Title: Iqca1l (IQ and AAA domain-containing protein 1-like), Mus musculus

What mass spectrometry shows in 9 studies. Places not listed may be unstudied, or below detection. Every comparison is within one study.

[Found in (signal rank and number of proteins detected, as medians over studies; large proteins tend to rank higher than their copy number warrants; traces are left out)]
sperm | rank 1700 of 4600 (2 studies, 1300 to 2200)
testis | rank 2000 of 5200 (3 studies, 680 to 3200)
round spermatids | rank 2700 of 7000 (1 study)
cortical GFP-negative cells | rank 2600 of 4700 (1 study)

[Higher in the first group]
decellularized extracellular matrix of colon from mice | DSS colitis day 10 vs healthy | 1.6x (n=5)
sorted male germ cells from mouse testis | early diplotene vs late pachytene spermatocytes | 4x (n=3)

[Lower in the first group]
sorted male germ cells from mouse testis | round spermatids vs late diplotene spermatocytes | 4.4x (n=3)
testis of six-week-old male C57 mice | NHWD870 (4 mg/kg, 3 weeks) vs untreated | 1.9x (n=3)